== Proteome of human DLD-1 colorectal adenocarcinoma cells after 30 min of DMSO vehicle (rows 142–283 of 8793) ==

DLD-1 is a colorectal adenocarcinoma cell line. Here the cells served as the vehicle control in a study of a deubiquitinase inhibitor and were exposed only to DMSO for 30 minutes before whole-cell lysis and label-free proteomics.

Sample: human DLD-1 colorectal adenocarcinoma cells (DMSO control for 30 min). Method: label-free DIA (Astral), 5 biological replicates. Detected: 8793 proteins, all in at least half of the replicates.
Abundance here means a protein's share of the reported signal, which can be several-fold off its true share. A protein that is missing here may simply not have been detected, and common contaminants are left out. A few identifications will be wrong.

RPL3	1100 ppm
VCP	1100 ppm
YWHAQ	1000 ppm
FUS	1000 ppm
RPS2	1000 ppm
RPL31	1000 ppm
RPL10A	1000 ppm
PSMA5	1000 ppm
YBX1	1000 ppm
RPL6	1000 ppm
RPS7	1000 ppm
SRSF7	1000 ppm
HNRNPAB	1000 ppm
GPI	1000 ppm
PSMA2	1000 ppm
HSPA6	1000 ppm
RPL17	990 ppm
SERBP1	990 ppm
RPL18	980 ppm
MYL12A	980 ppm
NQO1	970 ppm
PA2G4	970 ppm
PABPC4	970 ppm
CCT2	970 ppm
RPL11	970 ppm
KPNB1	960 ppm
RPL23A	960 ppm
G6PD	950 ppm
DDX39B	950 ppm
CLTC	940 ppm
RPS27	940 ppm
MACROH2A1	940 ppm
HNRNPL	930 ppm
ANXA1	930 ppm
PCBP1	930 ppm
PHGDH	930 ppm
GANAB	930 ppm
RPL13	920 ppm
MDH1	920 ppm
FASN	920 ppm
MYL6B	920 ppm
HNRNPM	910 ppm
RPL8	910 ppm
PRDX3	900 ppm
RPS6	900 ppm
RPL24	900 ppm
PRDX2	890 ppm
PCNA	890 ppm
SERPINH1	890 ppm
TXNDC5	890 ppm
RPL19	880 ppm
CCT4	870 ppm
ARF1	870 ppm
RPS4X	870 ppm
RPS3	860 ppm
RPLP0	860 ppm
CCT6A	860 ppm
RAB15	860 ppm
HNRNPF	850 ppm
IDH1	850 ppm
SOD1	850 ppm
RPS28	850 ppm
HNRNPR	840 ppm
PDIA4	840 ppm
PPP2R1A	840 ppm
TALDO1	840 ppm
CCT5	840 ppm
MYH9	840 ppm
PRDX5	840 ppm
VIM	840 ppm
RPL32	840 ppm
RPS21	830 ppm
SLC3A2	830 ppm
RPL21	830 ppm
ACAT2	830 ppm
RPL9	820 ppm
ANXA5	810 ppm
SRSF4	810 ppm
NAP1L4	810 ppm
CSTB	810 ppm
KHDRBS1	800 ppm
CLIC1	790 ppm
PSMA7	780 ppm
MATR3	780 ppm
PSMA6	780 ppm
STIP1	770 ppm
RPL10	770 ppm
DDX5	770 ppm
RPS15A	770 ppm
PAICS	760 ppm
H3-3A	760 ppm
XRCC5	750 ppm
GSTM3	750 ppm
RPS24	750 ppm
TRAP1	750 ppm
FDPS	750 ppm
LRRC59	750 ppm
TUFM	750 ppm
GLO1	740 ppm
PHB1	740 ppm
NACA	740 ppm
WARS1	740 ppm
APEX1	740 ppm
PGD	740 ppm
TCP1	730 ppm
CCT7	730 ppm
ALYREF	730 ppm
H2AZ1/H2AZ2	730 ppm
VDAC1	720 ppm
RPL4	720 ppm
NUDC	720 ppm
CCT8	720 ppm
SSB	720 ppm
TPD52L2	710 ppm
EPB41	710 ppm
PSME2	710 ppm
UBA1	700 ppm
IFITM3	700 ppm
RPS26	700 ppm
GGCT	690 ppm
SPTAN1	680 ppm
RPS10	680 ppm
LMNA	670 ppm
SFPQ	670 ppm
PSAT1	670 ppm
FLNA	660 ppm
RAB1A	660 ppm
ALDOC	660 ppm
NUTF2	660 ppm
PABPC1	650 ppm
SRSF2	650 ppm
CALU	650 ppm
YWHAG	640 ppm
ARF5	640 ppm
STMN1	640 ppm
HNRNPA0	640 ppm
ST13	630 ppm
EPCAM	630 ppm
EIF2S3	630 ppm
HYOU1	620 ppm
RPS11	620 ppm
ILF2	620 ppm